Spermidine/putrescine-binding periplasmic protein SPBP (potD), Rhizobium favelukesii

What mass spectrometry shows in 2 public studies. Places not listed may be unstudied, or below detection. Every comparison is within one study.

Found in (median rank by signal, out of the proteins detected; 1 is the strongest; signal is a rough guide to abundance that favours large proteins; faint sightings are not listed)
  cultured cells [rank 820 of 3300 (1 study)]

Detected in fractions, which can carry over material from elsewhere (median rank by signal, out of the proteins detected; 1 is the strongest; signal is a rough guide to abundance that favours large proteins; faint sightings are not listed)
  cultured cells, culture medium [rank 69 of 1000 (1 study)]
  cultured cells, cytosol [rank 450 of 1800 (1 study)]